## PLEOSDRAFT_159983, NAD-binding protein, Pleurotus ostreatus [A0A067NBF4]

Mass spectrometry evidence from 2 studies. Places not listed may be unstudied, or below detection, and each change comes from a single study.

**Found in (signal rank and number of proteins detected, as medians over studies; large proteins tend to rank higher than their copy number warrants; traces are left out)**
• cultured cells	no. 600 of 3500 (2 studies, 300 to 900)

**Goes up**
• xylose only vs glucose only as carbon source [Pleurotus ostreatus mycelium grown in submerged culture]: 5.9x (n=2)
• 30% glucose/70% xylose vs glucose only as carbon source [Pleurotus ostreatus mycelium grown in submerged culture]: 1.9x (n=2)